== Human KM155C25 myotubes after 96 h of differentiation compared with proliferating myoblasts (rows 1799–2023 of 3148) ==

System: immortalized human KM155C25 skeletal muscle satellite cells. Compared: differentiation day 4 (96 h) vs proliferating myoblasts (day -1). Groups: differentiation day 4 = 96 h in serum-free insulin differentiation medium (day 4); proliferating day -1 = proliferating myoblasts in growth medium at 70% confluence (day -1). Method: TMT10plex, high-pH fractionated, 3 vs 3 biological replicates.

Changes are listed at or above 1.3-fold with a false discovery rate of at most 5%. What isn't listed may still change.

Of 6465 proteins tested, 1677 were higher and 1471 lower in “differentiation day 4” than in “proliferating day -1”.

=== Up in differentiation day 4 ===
SMARCC2 (SWI/SNF complex subunit SMARCC2) [1.5-fold, 3/3 agree]
LRSAM1 (E3 ubiquitin-protein ligase LRSAM1) [1.5-fold, 3/3 agree]
ZEB2 (Zinc finger E-box-binding homeobox 2) [1.5-fold, 3/3 agree]
ITPR2 (Inositol 1,4,5-trisphosphate-gated calcium channel ITPR2) [1.5-fold, 3/3 agree]
LMAN1 (Protein ERGIC-53) [1.5-fold, 3/3 agree]
UBE2O ((E3-independent) E2 ubiquitin-conjugating enzyme) [1.5-fold, 3/3 agree]
NCDN (Neurochondrin) [1.5-fold, 3/3 agree]
COL5A1 (Collagen alpha-1(V) chain) [1.5-fold, 3/3 agree]
SLITRK4 (SLIT and NTRK-like protein 4) [1.5-fold, 3/3 agree]
EPDR1 (Mammalian ependymin-related protein 1) [1.5-fold, 3/3 agree]
MRPS11 (Small ribosomal subunit protein uS11m) [1.5-fold, 3/3 agree]
IBTK (Inhibitor of Bruton tyrosine kinase) [1.5-fold, 3/3 agree]
DHTKD1 (2-oxoadipate dehydrogenase complex component E1) [1.5-fold, 3/3 agree]
PPP3R1 (Calcineurin subunit B type 1) [1.5-fold, 3/3 agree]
CD151 (CD151 antigen) [1.5-fold, 3/3 agree]
CAPN1 (Calpain-1 catalytic subunit) [1.5-fold, 3/3 agree]
SERPINB6 (Serpin B6) [1.5-fold, 3/3 agree]
HIBCH (3-hydroxyisobutyryl-CoA hydrolase, mitochondrial) [1.5-fold, 3/3 agree]
ARL8B (ADP-ribosylation factor-like protein 8B) [1.5-fold, 3/3 agree]
DGKZ (Diacylglycerol kinase zeta) [1.5-fold, 3/3 agree]
CARS1 (Cysteine--tRNA ligase, cytoplasmic) [1.5-fold, 3/3 agree]
GOT1 (Aspartate aminotransferase, cytoplasmic) [1.5-fold, 3/3 agree]
RRM2B (Ribonucleoside-diphosphate reductase subunit M2 B) [1.5-fold, 3/3 agree]
DERL2 (Derlin-2) [1.5-fold, 3/3 agree]
LPCAT4 (Lysophospholipid acyltransferase LPCAT4) [1.5-fold, 3/3 agree]
CASP3 (Caspase-3) [1.5-fold, 3/3 agree]
LNPK (Endoplasmic reticulum junction formation protein lunapark) [1.5-fold, 3/3 agree]
NDUFS4 (NADH dehydrogenase [ubiquinone] iron-sulfur protein 4, mitochondrial) [1.5-fold, 3/3 agree]
CST3 (Cystatin-C) [1.5-fold, 3/3 agree]
PIEZO1 (Piezo-type mechanosensitive ion channel component 1) [1.5-fold, 3/3 agree]
ANXA6 (Annexin A6) [1.5-fold, 3/3 agree]
MCL1 (Induced myeloid leukemia cell differentiation protein Mcl-1) [1.5-fold, 3/3 agree]
LAMTOR1 (Ragulator complex protein LAMTOR1) [1.5-fold, 3/3 agree]
CAV2 (Caveolin-2) [1.5-fold, 3/3 agree]
NDUFS2 (NADH dehydrogenase [ubiquinone] iron-sulfur protein 2, mitochondrial) [1.5-fold, 3/3 agree]
DCAF6 (DDB1- and CUL4-associated factor 6) [1.5-fold, 3/3 agree]
ATP5PB (ATP synthase peripheral stalk subunit b, mitochondrial) [1.5-fold, 3/3 agree]
MLLT1 (Protein ENL) [1.5-fold, 3/3 agree]
TIMM13 (Mitochondrial import inner membrane translocase subunit Tim13) [1.5-fold, 3/3 agree]
KIF13A (Kinesin-like protein KIF13A) [1.5-fold, 3/3 agree]
PTGER2 (Prostaglandin E2 receptor EP2 subtype) [1.5-fold, 3/3 agree]
HEMK2 (Methyltransferase HEMK2) [1.5-fold, 3/3 agree]
VPS13C (Intermembrane lipid transfer protein VPS13C) [1.5-fold, 3/3 agree]
REEP5 (Receptor expression-enhancing protein 5) [1.5-fold, 3/3 agree]
LSM1 (U6 snRNA-associated Sm-like protein LSm1) [1.5-fold, 3/3 agree]
NDUFA13 (NADH dehydrogenase [ubiquinone] 1 alpha subcomplex subunit 13) [1.5-fold, 3/3 agree]
L3HYPDH (Trans-3-hydroxy-L-proline dehydratase) [1.5-fold, 3/3 agree]
DOK7 (Protein Dok-7) [1.5-fold, 3/3 agree]
RMND1 (Required for meiotic nuclear division protein 1 homolog) [1.5-fold, 3/3 agree]
MCEE (Methylmalonyl-CoA epimerase, mitochondrial) [1.5-fold, 3/3 agree]
SAMM50 (Sorting and assembly machinery component 50 homolog) [1.5-fold, 3/3 agree]
UQCRQ (Cytochrome b-c1 complex subunit 8) [1.5-fold, 3/3 agree]
BRCC3 (Lys-63-specific deubiquitinase BRCC36) [1.5-fold, 3/3 agree]
SCAMP2 (Secretory carrier-associated membrane protein 2) [1.5-fold, 3/3 agree]
BACH1 (Transcription regulator protein BACH1) [1.5-fold, 3/3 agree]
ALDOC (Fructose-bisphosphate aldolase C) [1.5-fold, 3/3 agree]
NDUFC1 (NADH dehydrogenase [ubiquinone] 1 subunit C1, mitochondrial) [1.5-fold, 3/3 agree]
GK3 (Glycerol kinase 3) [1.5-fold, 3/3 agree]
LIMS4 (LIM and senescent cell antigen-like-containing domain protein 4) [1.5-fold, 3/3 agree]
RTN3 (Reticulon-3) [1.5-fold, 3/3 agree]
DDI2 (Protein DDI1 homolog 2) [1.5-fold, 3/3 agree]
NDUFS7 (NADH dehydrogenase [ubiquinone] iron-sulfur protein 7, mitochondrial) [1.5-fold, 3/3 agree]
CCDC90B (Coiled-coil domain-containing protein 90B, mitochondrial) [1.5-fold, 3/3 agree]
MRPS31 (Small ribosomal subunit protein mS31) [1.5-fold, 3/3 agree]
NISCH (Nischarin) [1.5-fold, 3/3 agree]
TMED9 (Transmembrane emp24 domain-containing protein 9) [1.5-fold, 3/3 agree]
FKBP2 (Peptidyl-prolyl cis-trans isomerase FKBP2) [1.5-fold, 3/3 agree]
ETFA (Electron transfer flavoprotein subunit alpha, mitochondrial) [1.5-fold, 3/3 agree]
ALAD (Delta-aminolevulinic acid dehydratase) [1.5-fold, 3/3 agree]
FKBP4 (Peptidyl-prolyl cis-trans isomerase FKBP4) [1.5-fold, 3/3 agree]
HIBADH (3-hydroxyisobutyrate dehydrogenase, mitochondrial) [1.5-fold, 3/3 agree]
ATP1B3 (Sodium/potassium-transporting ATPase subunit beta-3) [1.5-fold, 3/3 agree]
UQCC1 (Ubiquinol-cytochrome c reductase complex assembly factor 1) [1.5-fold, 3/3 agree]
TMED7 (Transmembrane emp24 domain-containing protein 7) [1.5-fold, 3/3 agree]
DNAJC25 (DnaJ homolog subfamily C member 25) [1.5-fold, 3/3 agree]
ERLEC1 (Endoplasmic reticulum lectin 1) [1.5-fold, 3/3 agree]
MAP7D1 (MAP7 domain-containing protein 1) [1.5-fold, 3/3 agree]
ACAA1 (3-ketoacyl-CoA thiolase, peroxisomal) [1.5-fold, 3/3 agree]
ALG5 (Dolichyl-phosphate beta-glucosyltransferase) [1.5-fold, 3/3 agree]
ERI3 (ERI1 exoribonuclease 3) [1.5-fold, 3/3 agree]
BCS1L (Mitochondrial chaperone BCS1) [1.5-fold, 3/3 agree]
PRDX5 (Peroxiredoxin-5, mitochondrial) [1.5-fold, 3/3 agree]
GLRX (Glutaredoxin-1) [1.5-fold, 3/3 agree]
AGPAT4 (1-acyl-sn-glycerol-3-phosphate acyltransferase delta) [1.5-fold, 3/3 agree]
NHERF2 (Na(+)/H(+) exchange regulatory cofactor NHE-RF2) [1.5-fold, 3/3 agree]
ZER1 (Protein zer-1 homolog) [1.5-fold, 3/3 agree]
GNAI1 (Guanine nucleotide-binding protein G(i) subunit alpha-1) [1.5-fold, 3/3 agree]
SDSL (Serine dehydratase-like) [1.5-fold, 3/3 agree]
GMIP (GEM-interacting protein) [1.5-fold, 3/3 agree]
PNPT1 (Polyribonucleotide nucleotidyltransferase 1, mitochondrial) [1.5-fold, 3/3 agree]
NHLRC2 (NHL repeat-containing protein 2) [1.5-fold, 3/3 agree]
AGPAT3 (1-acyl-sn-glycerol-3-phosphate acyltransferase gamma) [1.5-fold, 3/3 agree]
NUDT19 (Acyl-coenzyme A diphosphatase NUDT19) [1.5-fold, 3/3 agree]
MTOR (Serine/threonine-protein kinase mTOR) [1.5-fold, 3/3 agree]
RUNX1 (Runt-related transcription factor 1) [1.5-fold, 3/3 agree]
PLEC (Plectin) [1.5-fold, 3/3 agree]
XPNPEP1 (Xaa-Pro aminopeptidase 1) [1.5-fold, 3/3 agree]
PTCD3 (Small ribosomal subunit protein mS39) [1.5-fold, 3/3 agree]
ENTPD5 (Nucleoside diphosphate phosphatase ENTPD5) [1.5-fold, 3/3 agree]
ARMC9 (LisH domain-containing protein ARMC9) [1.5-fold, 3/3 agree]
DNAJC3 (DnaJ homolog subfamily C member 3) [1.5-fold, 3/3 agree]
CCDC127 (Coiled-coil domain-containing protein 127) [1.5-fold, 3/3 agree]
BORCS5 (BLOC-1-related complex subunit 5) [1.5-fold, 3/3 agree]
GFM2 (Ribosome-releasing factor 2, mitochondrial) [1.5-fold, 3/3 agree]
DAPK1 (Death-associated protein kinase 1) [1.5-fold, 3/3 agree]
LYPLAL1 (Lysophospholipase-like protein 1) [1.5-fold, 3/3 agree]
PSMD10 (26S proteasome non-ATPase regulatory subunit 10) [1.5-fold, 3/3 agree]
IFT27 (Intraflagellar transport protein 27 homolog) [1.5-fold, 3/3 agree]
DENND5B (DENN domain-containing protein 5B) [1.5-fold, 3/3 agree]
FDXR (NADPH:adrenodoxin oxidoreductase, mitochondrial) [1.5-fold, 3/3 agree]
NDUFS6 (NADH dehydrogenase [ubiquinone] iron-sulfur protein 6, mitochondrial) [1.5-fold, 3/3 agree]
TUFM (Elongation factor Tu, mitochondrial) [1.5-fold, 3/3 agree]
HADHA (Trifunctional enzyme subunit alpha, mitochondrial) [1.5-fold, 3/3 agree]

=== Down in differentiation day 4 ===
HEBP1 (Heme-binding protein 1) [1.5-fold, 3/3 agree]
PRKCA (Protein kinase C alpha type) [1.5-fold, 3/3 agree]
WDR12 (Ribosome biogenesis protein WDR12) [1.5-fold, 3/3 agree]
CAPZB (F-actin-capping protein subunit beta) [1.5-fold, 3/3 agree]
RCN1 (Reticulocalbin-1) [1.5-fold, 3/3 agree]
NUDT15 (Nucleotide triphosphate diphosphatase NUDT15) [1.5-fold, 3/3 agree]
YTHDF2 (YTH domain-containing family protein 2) [1.5-fold, 3/3 agree]
GART (Trifunctional purine biosynthetic protein adenosine-3) [1.5-fold, 3/3 agree]
SUMF2 (Inactive C-alpha-formylglycine-generating enzyme 2) [1.5-fold, 3/3 agree]
GTF2E1 (General transcription factor IIE subunit 1) [1.5-fold, 3/3 agree]
MBOAT2 (Membrane-bound glycerophospholipid O-acyltransferase 2) [1.5-fold, 3/3 agree]
EIF4G2 (Eukaryotic translation initiation factor 4 gamma 2) [1.5-fold, 3/3 agree]
NAPA (Alpha-soluble NSF attachment protein) [1.5-fold, 3/3 agree]
NDE1 (Nuclear distribution protein nudE homolog 1) [1.5-fold, 3/3 agree]
SLC26A2 (Sulfate transporter) [1.5-fold, 3/3 agree]
ARF6 (ADP-ribosylation factor 6) [1.5-fold, 3/3 agree]
NT5C3A (Cytosolic 5'-nucleotidase 3A) [1.5-fold, 3/3 agree]
PTPN14 (Tyrosine-protein phosphatase non-receptor type 14) [1.5-fold, 3/3 agree]
RPS27L (Ribosomal protein eS27-like) [1.5-fold, 3/3 agree]
NF2 (Merlin) [1.5-fold, 3/3 agree]
TSN (Translin) [1.5-fold, 3/3 agree]
BUB3 (Mitotic checkpoint protein BUB3) [1.5-fold, 3/3 agree]
TLN1 (Talin-1) [1.5-fold, 3/3 agree]
ARHGAP31 (Rho GTPase-activating protein 31) [1.5-fold, 3/3 agree]
NUDCD1 (NudC domain-containing protein 1) [1.5-fold, 3/3 agree]
GLCE (D-glucuronyl C5-epimerase) [1.5-fold, 3/3 agree]
KIDINS220 (Kinase D-interacting substrate of 220 kDa) [1.5-fold, 3/3 agree]
TRPM4 (Transient receptor potential cation channel subfamily M member 4) [1.5-fold, 3/3 agree]
PCNP (PEST proteolytic signal-containing nuclear protein) [1.5-fold, 3/3 agree]
EBF3 (Transcription factor COE3) [1.5-fold, 3/3 agree]
RAC1 (Ras-related C3 botulinum toxin substrate 1) [1.5-fold, 3/3 agree]
KMT2E (Inactive histone-lysine N-methyltransferase 2E) [1.5-fold, 3/3 agree]
WRAP53 (Telomerase Cajal body protein 1) [1.5-fold, 3/3 agree]
CPT1A (Carnitine O-palmitoyltransferase 1, liver isoform) [1.5-fold, 3/3 agree]
SNRPC (U1 small nuclear ribonucleoprotein C) [1.5-fold, 3/3 agree]
UBE2H (Ubiquitin-conjugating enzyme E2 H) [1.5-fold, 3/3 agree]
LASP1 (LIM and SH3 domain protein 1) [1.5-fold, 3/3 agree]
FRYL (Protein furry homolog-like) [1.5-fold, 3/3 agree]
SERPINB8 (Serpin B8) [1.5-fold, 3/3 agree]
NRBF2 (Nuclear receptor-binding factor 2) [1.5-fold, 3/3 agree]
HNRNPU (Heterogeneous nuclear ribonucleoprotein U) [1.5-fold, 3/3 agree]
MICALL1 (MICAL-like protein 1) [1.5-fold, 3/3 agree]
RPL18 (Large ribosomal subunit protein eL18) [1.5-fold, 3/3 agree]
TMEM179B (Transmembrane protein 179B) [1.5-fold, 3/3 agree]
GPX4 (Phospholipid hydroperoxide glutathione peroxidase GPX4) [1.5-fold, 3/3 agree]
BRAT1 (Integrator complex assembly factor BRAT1) [1.5-fold, 3/3 agree]
SDCBP (Syntenin-1) [1.5-fold, 3/3 agree]
PAPSS1 (Bifunctional 3'-phosphoadenosine 5'-phosphosulfate synthase 1) [1.5-fold, 3/3 agree]
KCTD9 (BTB/POZ domain-containing protein KCTD9) [1.5-fold, 3/3 agree]
FLOT1 (Flotillin-1) [1.5-fold, 3/3 agree]
SGTA (Small glutamine-rich tetratricopeptide repeat-containing protein alpha) [1.4-fold, 3/3 agree]
ITGA3 (Integrin alpha-3) [1.4-fold, 3/3 agree]
SLC25A30 (Kidney mitochondrial carrier protein 1) [1.4-fold, 3/3 agree]
TRIM26 (Tripartite motif-containing protein 26) [1.4-fold, 3/3 agree]
SMS (Spermine synthase) [1.4-fold, 3/3 agree]
ZFP36L2 (mRNA decay activator protein ZFP36L2) [1.4-fold, 3/3 agree]
FHIP2A (FHF complex subunit HOOK interacting protein 2A) [1.4-fold, 3/3 agree]
LIMA1 (LIM domain and actin-binding protein 1) [1.4-fold, 3/3 agree]
TNFAIP8L3 (Tumor necrosis factor alpha-induced protein 8-like protein 3) [1.4-fold, 3/3 agree]
TRMT112 (Multifunctional methyltransferase subunit TRM112-like protein) [1.4-fold, 3/3 agree]
DPH6 (Diphthine--ammonia ligase) [1.4-fold, 3/3 agree]
COL2A1 (Collagen alpha-1(II) chain) [1.4-fold, 3/3 agree]
EIF2AK1 (Eukaryotic translation initiation factor 2-alpha kinase 1) [1.4-fold, 3/3 agree]
EED (Polycomb protein EED) [1.4-fold, 3/3 agree]
YAP1 (Transcriptional coactivator YAP1) [1.4-fold, 3/3 agree]
C14orf119 (Uncharacterized protein C14orf119) [1.4-fold, 3/3 agree]
CDK6 (Cyclin-dependent kinase 6) [1.4-fold, 3/3 agree]
EIF3M (Eukaryotic translation initiation factor 3 subunit M) [1.4-fold, 3/3 agree]
HMGB2 (High mobility group protein B2) [1.4-fold, 3/3 agree]
DCUN1D3 (DCN1-like protein 3) [1.4-fold, 3/3 agree]
RPS10 (Small ribosomal subunit protein eS10) [1.4-fold, 3/3 agree]
ATR (Serine/threonine-protein kinase ATR) [1.4-fold, 3/3 agree]
FAM50A (Protein FAM50A) [1.4-fold, 3/3 agree]
MAP4K4 (Mitogen-activated protein kinase kinase kinase kinase 4) [1.4-fold, 3/3 agree]
CHD1 (Chromodomain-helicase-DNA-binding protein 1) [1.4-fold, 3/3 agree]
FOSL2 (Fos-related antigen 2) [1.4-fold, 3/3 agree]
CAPNS1 (Calpain small subunit 1) [1.4-fold, 3/3 agree]
POP1 (Ribonucleases P/MRP protein subunit POP1) [1.4-fold, 3/3 agree]
SLC2A3 (Solute carrier family 2, facilitated glucose transporter member 3) [1.4-fold, 3/3 agree]
MSRA (Mitochondrial peptide methionine sulfoxide reductase) [1.4-fold, 3/3 agree]
TXLNG (Gamma-taxilin) [1.4-fold, 3/3 agree]
AUTS2 (Autism susceptibility gene 2 protein) [1.4-fold, 3/3 agree]
DBNL (Drebrin-like protein) [1.4-fold, 3/3 agree]
PPHLN1 (Periphilin-1) [1.4-fold, 3/3 agree]
APEX1 (DNA repair nuclease/redox regulator APEX1) [1.4-fold, 3/3 agree]
EXOSC3 (Exosome complex component RRP40) [1.4-fold, 3/3 agree]
ASPH (Aspartyl/asparaginyl beta-hydroxylase) [1.4-fold, 3/3 agree]
SNX5 (Sorting nexin-5) [1.4-fold, 3/3 agree]
CXorf38 (Uncharacterized protein CXorf38) [1.4-fold, 3/3 agree]
PTPN1 (Tyrosine-protein phosphatase non-receptor type 1) [1.4-fold, 3/3 agree]
BUD31 (Protein BUD31 homolog) [1.4-fold, 3/3 agree]
SNRPA (U1 small nuclear ribonucleoprotein A) [1.4-fold, 3/3 agree]
SNX33 (Sorting nexin-33) [1.4-fold, 3/3 agree]
PLOD3 (Multifunctional procollagen lysine hydroxylase and glycosyltransferase LH3) [1.4-fold, 3/3 agree]
EEF2 (Elongation factor 2) [1.4-fold, 3/3 agree]
CSPG4 (Chondroitin sulfate proteoglycan 4) [1.4-fold, 3/3 agree]
CGGBP1 (CGG triplet repeat-binding protein 1) [1.4-fold, 3/3 agree]
SF3A3 (Splicing factor 3A subunit 3) [1.4-fold, 3/3 agree]
TRIM28 (Transcription intermediary factor 1-beta) [1.4-fold, 3/3 agree]
OSBPL9 (Oxysterol-binding protein-related protein 9) [1.4-fold, 3/3 agree]
CEP250 (Centrosome-associated protein CEP250) [1.4-fold, 3/3 agree]
HAUS3 (HAUS augmin-like complex subunit 3) [1.4-fold, 3/3 agree]
AUP1 (Lipid droplet-regulating VLDL assembly factor AUP1) [1.4-fold, 3/3 agree]
HMOX1 (Heme oxygenase 1) [1.4-fold, 3/3 agree]
SNIP1 (Smad nuclear-interacting protein 1) [1.4-fold, 3/3 agree]
RBMX2 (RNA-binding motif protein, X-linked 2) [1.4-fold, 3/3 agree]
KPNB1 (Importin subunit beta-1) [1.4-fold, 3/3 agree]
RSL1D1 (Ribosomal L1 domain-containing protein 1) [1.4-fold, 3/3 agree]
CPNE3 (Copine-3) [1.4-fold, 3/3 agree]
TRAM2 (Translocating chain-associated membrane protein 2) [1.4-fold, 3/3 agree]
HEATR5B (HEAT repeat-containing protein 5B) [1.4-fold, 3/3 agree]
SPTLC2 (Serine palmitoyltransferase 2) [1.4-fold, 3/3 agree]